# SAUSA300_1171 Peptidase M16 C-terminal domain-containing protein in Staphylococcus aureus

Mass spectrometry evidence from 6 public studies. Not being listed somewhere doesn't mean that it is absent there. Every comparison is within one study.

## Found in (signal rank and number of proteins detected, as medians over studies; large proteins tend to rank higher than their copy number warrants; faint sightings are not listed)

• cultured cells  rank 660 of 1400 (6 studies, 430 to 850)

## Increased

• Staphylococcus aureus JE2 (MRSA) cultures grown on agar; growth in milk vs growth on BHI: 1.5x (n=5)

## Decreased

• cells of Staphylococcus aureus USA300 LAC grown in TSB; 16 h vs 3 h of growth: 1.6x (n=4)
• secreted proteins from Staphylococcus aureus USA300 LAC cultures grown in TSB; 16 h vs 3 h of growth: 2x (n=4)